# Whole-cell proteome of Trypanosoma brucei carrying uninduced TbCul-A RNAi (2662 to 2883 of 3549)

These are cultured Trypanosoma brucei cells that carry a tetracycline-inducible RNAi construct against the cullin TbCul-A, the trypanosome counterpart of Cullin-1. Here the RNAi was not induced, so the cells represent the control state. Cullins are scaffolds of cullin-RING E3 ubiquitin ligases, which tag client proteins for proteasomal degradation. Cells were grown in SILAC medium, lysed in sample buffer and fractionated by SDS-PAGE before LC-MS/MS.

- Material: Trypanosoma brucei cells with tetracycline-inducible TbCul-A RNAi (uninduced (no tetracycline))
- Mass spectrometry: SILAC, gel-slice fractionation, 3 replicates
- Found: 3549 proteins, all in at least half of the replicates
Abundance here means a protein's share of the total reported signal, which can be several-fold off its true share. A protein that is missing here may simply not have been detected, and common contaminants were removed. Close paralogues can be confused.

| Rank | Gene or accession | Description | Amount (ppm) |
| --- | --- | --- | --- |
| 2662 | Tb927.10.12990 | predicted ankyrin repeat family protein | 6.1 |
| 2663 | Tb927.8.2130 | hypothetical protein, conserved | 6.1 |
| 2664 | TB927.1.1530 | protein kinase, putative | 6.1 |
| 2665 | Tb927.10.8850 | hypothetical protein, conserved | 6.1 |
| 2666 | Tb927.11.13060 | translation-associated element 2, putative | 6.1 |
| 2667 | Tb927.7.7400 | hypothetical protein, conserved | 6.1 |
| 2668 | Tb927.6.3780 | RING finger protein, putative | 6 |
| 2669 | Tb927.11.5700 | hypothetical protein, conserved | 6 |
| 2670 | Tb927.11.14050 | hypothetical protein, conserved | 6 |
| 2671 | Tb11.v5.0594 | retrotransposon hot spot (RHS) protein, putative | 6 |
| 2672 | Tb927.10.1030 | serine carboxypeptidase III precursor, putative,serine peptidase, Clan SC, Family S10 (CBP1) | 6 |
| 2673 | Tb927.1.2580 | RNasePH-like protein,exosome-associated protein 1,Rrp42 homologue (TbEAP1) | 6 |
| 2674 | Tb927.9.13650 | ADP-ribosylation factor, putative | 6 |
| 2675 | Tb927.11.10770 | hypothetical protein, conserved | 6 |
| 2676 | Tb927.6.3960 | hypothetical protein, conserved | 6 |
| 2677 | Tb927.4.1660 | mitochondrial carrier protein, putative (MCP6) | 6 |
| 2678 | Tb927.11.560 | hypothetical protein, conserved | 6 |
| 2679 | Tb927.5.1540 | hypothetical protein, conserved | 5.9 |
| 2680 | Tb927.11.11700 | hypothetical protein, conserved | 5.9 |
| 2681 | Tb927.10.14360 | U2 small nuclear ribonucleoprotein 40K (U2_40K) | 5.9 |
| 2682 | Tb927.8.3270 | hypothetical protein | 5.9 |
| 2683 | Tb927.11.10230 | RNA polymerase-associated protein CDC73, putative | 5.9 |
| 2684 | Tb927.7.970 | hypothetical protein, conserved | 5.9 |
| 2685 | Tb927.10.13730 | 60S ribosomal protein L7, putative | 5.9 |
| 2686 | Tb927.3.5270 | DNA-directed RNA polymerases II subunit, putative (RPB4) | 5.9 |
| 2687 | Tb927.11.5190 | leucine-rich repeat protein (LRRP), putative | 5.9 |
| 2688 | Tb927.3.1770 | leucine-rich repeat protein (LRRP), putative | 5.9 |
| 2689 | Tb927.6.3110 | protein kinase, putative,cdc2-related kinase, putative (CRK11) | 5.9 |
| 2690 | Tb927.7.3570 | hypothetical protein, conserved | 5.9 |
| 2691 | Tb927.9.15490 | ADP-ribosylation factor GTPase activating protein, putative | 5.9 |
| 2692 | Tb927.11.8870 | mitochondrial DEAD box protein,KREH1 (KREH1) | 5.8 |
| 2693 | Tb927.5.570 | hypothetical protein, conserved | 5.8 |
| 2694 | Tb927.8.7950 | hypothetical protein, conserved | 5.8 |
| 2695 | TB927.1.1630 | Transcription elongation factor 1 homolog | 5.8 |
| 2696 | Tb927.10.15870 | RNA binding protein, putative | 5.8 |
| 2697 | Tb927.11.7520 | hypothetical protein, conserved | 5.8 |
| 2698 | Tb927.7.5750 | hypothetical protein, conserved | 5.8 |
| 2699 | Tb927.11.15940 | hypothetical protein, conserved | 5.8 |
| 2700 | Tb927.3.3650 | hypothetical protein, conserved | 5.8 |
| 2701 | Tb927.9.2650 | hypothetical protein, conserved | 5.8 |
| 2702 | Tb927.9.9010 | hypothetical protein, conserved | 5.8 |
| 2703 | Tb927.10.10730 | hypothetical protein | 5.8 |
| 2704 | Tb927.3.760 | hypothetical protein, conserved | 5.7 |
| 2705 | Tb927.8.5800 | hypothetical protein, conserved | 5.7 |
| 2706 | Tb927.5.1490 | eukaryotic initiation factor 4a, putative | 5.7 |
| 2707 | Tb927.11.600 | hypothetical protein, conserved | 5.7 |
| 2708 | Tb927.11.13930 | U3 small nucleolar ribonucleoprotein protein IMP3, putative | 5.7 |
| 2709 | Tb927.10.7510 | chromatin binding protein, putative | 5.7 |
| 2710 | Tb927.5.1670 | hypothetical protein, conserved | 5.7 |
| 2711 | Tb927.11.16320 | hypothetical protein, conserved | 5.7 |
| 2712 | Tb927.11.3850 | AMP deaminase, putative | 5.7 |
| 2713 | Tb927.11.10740 | vacuolar sorting-associated protein-like, putative | 5.7 |
| 2714 | Tb927.9.10250 | small nuclear ribonucleoprotein Sm-F (Sm-F) | 5.7 |
| 2715 | Tb927.3.1190 | hypothetical protein, conserved | 5.7 |
| 2716 | Tb927.8.1160 | vacuolar-type Ca2 -ATPase, putative | 5.7 |
| 2717 | Tb927.3.4380 | Tob55, putative | 5.6 |
| 2718 | Tb927.4.1250 | peroxisome biogenesis factor 1, putative | 5.6 |
| 2719 | Tb927.11.6040 | hypothetical protein, conserved | 5.6 |
| 2720 | Tb927.11.3680 | calmodulin, putative | 5.6 |
| 2721 | Tb927.11.8860 | hypothetical protein, conserved | 5.6 |
| 2722 | Tb927.4.2650 | hypothetical protein, conserved | 5.5 |
| 2723 | Tb927.10.2720 | hypothetical protein, conserved | 5.5 |
| 2724 | Tb927.6.670 | ribosomal RNA processing protein 45,exosome complex exonuclease (RRP45) | 5.5 |
| 2725 | Tb927.3.1760 | chaperone protein DNAj, putative | 5.5 |
| 2726 | Tb927.11.13860 | hypothetical protein, conserved | 5.5 |
| 2727 | Tb927.10.9660 | hypothetical protein, conserved | 5.5 |
| 2728 | Tb927.5.4010 | hypothetical protein | 5.5 |
| 2729 | Tb927.7.4550 | 60S ribosomal protein-like | 5.5 |
| 2730 | Tb927.6.1200 | hypothetical protein, conserved | 5.5 |
| 2731 | Tb927.9.15260 | hypothetical protein, conserved | 5.5 |
| 2732 | Tb927.11.10210 | hypothetical protein, conserved | 5.5 |
| 2733 | Tb927.8.5650 | hypothetical protein, conserved | 5.5 |
| 2734 | Tb927.8.6090 | ubiquitin-conjugating enzyme E2, putative,ubiquitin-protein ligase, putative,ubiquitin carrier protein, putative | 5.5 |
| 2735 | Tb927.7.1560 | hypothetical protein, conserved | 5.5 |
| 2736 | Tb927.10.4890 | hypothetical protein, conserved | 5.5 |
| 2737 | Tb927.3.2350 | hypothetical protein, conserved | 5.4 |
| 2738 | Tb927.8.750 | nucleolar RNA-binding protein, putative | 5.4 |
| 2739 | Tb927.6.160 | retrotransposon hot spot protein 1 (RHS1), putative | 5.4 |
| 2740 | Tb927.11.1410 | class I transcription factor A, subunit 3 (CITFA-3) | 5.4 |
| 2741 | TB927.1.1420 | Uncharacterized protein | 5.4 |
| 2742 | Tb927.4.2140 |  | 5.4 |
| 2743 | Tb927.10.8090 | hypothetical protein, conserved | 5.4 |
| 2744 | Tb927.11.11710 | hypothetical protein, conserved | 5.4 |
| 2745 | Tb927.8.3520 | hypothetical protein, conserved | 5.4 |
| 2746 | Tb927.4.3540 | hypothetical protein, conserved | 5.4 |
| 2747 | Tb927.10.10700 | splicing factor Prp31 | 5.4 |
| 2748 | Tb927.7.4750 | hypothetical protein, conserved | 5.4 |
| 2749 | Tb927.11.13960 | U6 snRNA-associated Sm-like protein LSm4p (TbLSm4) | 5.3 |
| 2750 | Tb927.10.420 | hypothetical protein, conserved | 5.3 |
| 2751 | Tb927.3.4440 | hypothetical protein, conserved | 5.3 |
| 2752 | Tb927.10.6680 | member of the NOL1/NOP2/sun family of proteins | 5.3 |
| 2753 | Tb927.11.14390 | hypothetical protein, conserved | 5.3 |
| 2754 | Tb927.7.3090 | hypothetical protein, conserved | 5.3 |
| 2755 | Tb927.8.4320 | hypothetical protein, conserved | 5.3 |
| 2756 | Tb927.10.330 | hypothetical protein, conserved | 5.3 |
| 2757 | Tb927.11.9960 | hypothetical protein, conserved | 5.3 |
| 2758 | Tb927.9.3010 | hypothetical protein, conserved | 5.2 |
| 2759 | Tb927.5.1590 | hypothetical protein, conserved | 5.2 |
| 2760 | Tb927.7.6470 | O-sialoglycoprotein endopeptidase, putative,metallo-peptidase, Clan MK, Family M67 | 5.2 |
| 2761 | Tb927.10.13610 | hypothetical protein, conserved | 5.2 |
| 2762 | Tb927.3.2330 | hypothetical protein, conserved | 5.2 |
| 2763 | Tb927.5.4320 | zinc finger protein family member, putative (FIP1) | 5.2 |
| 2764 | Tb927.11.11260 | hypothetical protein, conserved | 5.2 |
| 2765 | Tb08.27P2.110 | phosphatidic acid phosphatase, putative | 5.2 |
| 2766 | Tb927.11.6350 | AAA ATPase, putative | 5.2 |
| 2767 | Tb927.9.15330 | hypothetical protein, conserved | 5.2 |
| 2768 | TB927.1.3070 | Uncharacterized protein | 5.2 |
| 2769 | Tb927.11.13840 | hypothetical protein, conserved | 5.2 |
| 2770 | Tb927.10.1810 | hypothetical protein, conserved | 5.2 |
| 2771 | Tb927.9.8050 | hypothetical protein, conserved | 5.2 |
| 2772 | Tb927.10.8160 | hypothetical protein, conserved | 5.1 |
| 2773 | Tb927.11.9040 | hypothetical protein, conserved | 5.1 |
| 2774 | Tb927.11.6830 | hypothetical protein, conserved | 5.1 |
| 2775 | Tb927.11.4030 | hypothetical protein, conserved | 5.1 |
| 2776 | Tb927.6.1970 | nuclear cap binding protein, putative (CBC20) | 5.1 |
| 2777 | TB927.1.3250 | DUF4456 domain-containing protein | 5.1 |
| 2778 | Tb927.11.5120 | hypothetical protein, conserved | 5.1 |
| 2779 | Tb927.10.9770 | gamma-tubulin complex subunit, putative,spindle pole body protein, putative (GCP2) | 5.1 |
| 2780 | Tb927.10.11990 | RNA-binding protein | 5.1 |
| 2781 | Tb927.5.1330 | hypothetical protein, conserved | 5 |
| 2782 | Tb927.10.13430 | citrate synthase, putative | 5 |
| 2783 | Tb927.4.4550 | hypothetical protein, conserved | 5 |
| 2784 | Tb927.8.4160 | hypothetical protein, conserved | 5 |
| 2785 | Tb927.4.770 | ubiquitin-protein ligase, putative (upl3) | 5 |
| 2786 | Tb927.9.7670 | hypothetical protein, conserved | 5 |
| 2787 | Tb927.9.10500 | hypothetical protein, conserved | 5 |
| 2788 | Tb927.9.5170 | phosphomevalonate kinase protein, putative | 5 |
| 2789 | Tb927.11.3130 | glycosomal transporter (GAT2) (GAT2) | 5 |
| 2790 | Tb927.10.7390 | hypothetical protein, conserved | 5 |
| 2791 | Tb927.3.3500 | hypothetical protein, conserved | 5 |
| 2792 | Tb927.9.6650 | hypothetical protein, conserved | 5 |
| 2793 | Tb927.11.10960 | hypothetical protein, conserved | 5 |
| 2794 | Tb927.11.7280 | DNA-direcetd RNA polymerase II, subunit 9, putative (RPB9) | 5 |
| 2795 | Tb927.9.3130 | hypothetical protein, conserved | 5 |
| 2796 | Tb927.4.510 | hypothetical protein, conserved | 5 |
| 2797 | Tb927.9.12170 | leucine-rich repeat protein (LRRP), putative | 4.9 |
| 2798 | Tb927.7.3310 | hypothetical protein, conserved | 4.9 |
| 2799 | Tb927.5.350 | 75 kDa invariant surface glycoprotein, putative (ISG75) | 4.9 |
| 2800 | Tb927.10.14200 | syntaxin 5 | 4.9 |
| 2801 | Tb927.7.650 | hypothetical protein, conserved | 4.9 |
| 2802 | Tb927.8.6220 | hypothetical protein, conserved | 4.9 |
| 2803 | Tb927.7.820 | dynein arm light chain, axonemal, putative | 4.9 |
| 2804 | Tb927.11.4540 | nucleoporin 48 (TbNup48) | 4.9 |
| 2805 | Tb927.11.6540 | hypothetical protein, conserved | 4.9 |
| 2806 | Tb927.4.1160 | hypothetical protein, conserved | 4.9 |
| 2807 | Tb927.11.4350 | hypothetical protein, conserved | 4.9 |
| 2808 | Tb927.10.4440 | predicted SAP domain protein | 4.9 |
| 2809 | Tb927.3.4120 | hypothetical protein, conserved | 4.9 |
| 2810 | Tb927.10.6980 | caltractin, putative | 4.9 |
| 2811 | Tb927.7.1400 | hypothetical protein, conserved | 4.8 |
| 2812 | Tb927.11.16330 | hypothetical protein, conserved | 4.8 |
| 2813 | Tb927.5.3710 | essential neutral sphingomyelinase (TbnSMase) | 4.8 |
| 2814 | Tb927.3.2750 | hypothetical protein, conserved | 4.8 |
| 2815 | Tb927.7.6270 | peptidase t, putative,aminotripeptidase, putative | 4.8 |
| 2816 | Tb927.10.8870 | hypothetical protein, conserved | 4.8 |
| 2817 | Tb927.10.1540 | zinc finger protein family member, putative (ZC3H30) | 4.8 |
| 2818 | Tb927.3.4850 | enoyl-CoA hydratase, mitochondrial precursor, putative | 4.8 |
| 2819 | Tb927.11.8900 | hypothetical protein, conserved | 4.8 |
| 2820 | Tb927.11.10000 | class-E vacuolar protein-sorting protein 24 (Vps24p), putative,SNF7-like protein, putative | 4.8 |
| 2821 | Tb927.11.14230 | hypothetical protein, conserved | 4.8 |
| 2822 | Tb927.2.3020 | hypothetical protein, conserved | 4.8 |
| 2823 | Tb927.6.4100 | hypothetical protein, conserved | 4.8 |
| 2824 | Tb927.8.3980 | hypothetical protein, conserved | 4.8 |
| 2825 | Tb927.10.13010 | protein kinase A catalytic subunit (PKAC3) | 4.7 |
| 2826 | Tb927.7.3970 | hypothetical protein, conserved | 4.7 |
| 2827 | Tb927.8.7080 | hypothetical protein, conserved | 4.7 |
| 2828 | Tb927.4.3430 | hypothetical protein, conserved | 4.7 |
| 2829 | Tb927.3.2820 | TFIIF-stimulated CTD phosphatase, putative | 4.7 |
| 2830 | Tb927.7.4230 | hypothetical protein, conserved | 4.7 |
| 2831 | Tb927.10.6110 | hypothetical protein, conserved | 4.7 |
| 2832 | Tb927.5.970 | class I transcription factor A, subunit 6 (CITFA-6) | 4.7 |
| 2833 | Tb927.9.3000 | cytidine deaminase, putative | 4.7 |
| 2834 | Tb11.v5.0485 | hypothetical protein, conserved | 4.7 |
| 2835 | Tb927.11.10480 | hypothetical protein, conserved | 4.7 |
| 2836 | Tb927.10.12450 | SNARE domain-containing protein, putative | 4.7 |
| 2837 | Tb927.10.5280 | pre-mRNA splicing factor ATP-dependent RNA helicase, putative,DEAH-box RNA helicase, putative | 4.6 |
| 2838 | Tb927.4.4670 | hypothetical protein, conserved | 4.6 |
| 2839 | Tb927.11.1610 | hypothetical protein, conserved | 4.6 |
| 2840 | Tb927.2.5130 | hypothetical protein, conserved | 4.6 |
| 2841 | Tb927.11.1540 | isovaleryl-coA dehydrogenase, putative | 4.6 |
| 2842 | Tb927.8.3280 | hypothetical protein, conserved | 4.6 |
| 2843 | Tb927.11.4960 | transcription elongation factor s-II, putative (TFIIS1) | 4.6 |
| 2844 | Tb927.7.4040 | hypothetical protein, conserved | 4.6 |
| 2845 | Tb927.2.5010 | hypothetical protein, conserved | 4.6 |
| 2846 | Tb927.11.1360 | hypothetical protein, conserved | 4.6 |
| 2847 | Tb927.8.5320 | hypothetical protein, conserved | 4.6 |
| 2848 | Tb927.4.2630 | ATP-dependent DEAD/H RNA helicase, putative | 4.6 |
| 2849 | Tb927.10.6700 | hypothetical protein, conserved | 4.6 |
| 2850 | Tb927.9.1610 | CDP-diacylglycerol--inositol 3-phosphatidyltransferase, putative | 4.6 |
| 2851 | Tb927.7.1680 | hypothetical protein, conserved | 4.6 |
| 2852 | Tb927.2.4390 | endo/exonuclease Mre11 (MRE11) | 4.6 |
| 2853 | Tb927.4.4760 | hypothetical protein, conserved | 4.5 |
| 2854 | Tb927.10.15200 | hypothetical protein, conserved | 4.5 |
| 2855 | Tb927.11.5760 | hypothetical protein, conserved | 4.5 |
| 2856 | Tb927.11.10420 | DNA-directed RNA polymerase I subunit, putative (RPA12) | 4.5 |
| 2857 | Tb927.6.5000 | hypothetical protein, conserved | 4.5 |
| 2858 | Tb927.10.2610 | hypothetical protein, conserved | 4.5 |
| 2859 | Tb927.7.1650 | hypothetical protein, conserved | 4.5 |
| 2860 | Tb927.3.1260 | hypothetical protein, conserved | 4.5 |
| 2861 | Tb927.9.4360 |  | 4.5 |
| 2862 | Tb927.10.5980 | leucine-rich repeat protein (LRRP), putative | 4.5 |
| 2863 | Tb927.9.11030 | protein kinase A catalytic subunit isoform 2,protein kinase A catalytic subunit (PKAC2) | 4.5 |
| 2864 | Tb927.3.840 | hypothetical protein, conserved | 4.5 |
| 2865 | Tb927.3.610 | N-acetyltransferase complex ARD1 subunit, putative | 4.5 |
| 2866 | Tb927.10.820 | hypothetical protein, conserved | 4.5 |
| 2867 | Tb927.7.3700 | hypothetical protein, conserved | 4.5 |
| 2868 | Tb927.8.8140 | small GTP-binding rab protein, putative | 4.5 |
| 2869 | Tb927.8.7820 | hypothetical protein, conserved | 4.4 |
| 2870 | Tb927.4.3850 | hypothetical protein, conserved | 4.4 |
| 2871 | Tb927.7.6680 | protein kinase, putative | 4.4 |
| 2872 | Tb927.3.4250 | hypothetical protein, conserved | 4.4 |
| 2873 | Tb927.4.3190 | ubiquitin-conjugating enzyme E2, putative,ubiquitin carrier protein, putative,ubiquitin-protein ligase, putative | 4.4 |
| 2874 | Tb927.6.4960 | zinc finger-domain protein, putative | 4.4 |
| 2875 | Tb927.5.410 | hypothetical protein | 4.4 |
| 2876 | Tb927.10.5920 | hypothetical protein, conserved | 4.4 |
| 2877 | Tb927.9.14030 | hypothetical protein, conserved | 4.3 |
| 2878 | Tb927.9.3590 | monothiol glutaredoxin, putative | 4.3 |
| 2879 | Tb927.2.4980 | hypothetical protein, conserved | 4.3 |
| 2880 | Tb927.9.7980 | hypothetical protein, conserved | 4.3 |
| 2881 | Tb927.5.4030 | U6 snRNA-associated Sm-like protein LSm7p (TbLSm7) | 4.3 |
| 2882 | Tb927.8.3010 | hypothetical protein, conserved | 4.3 |
| 2883 | Tb927.8.7930 | receptor-type adenylate cyclase GRESAG 4, putative | 4.3 |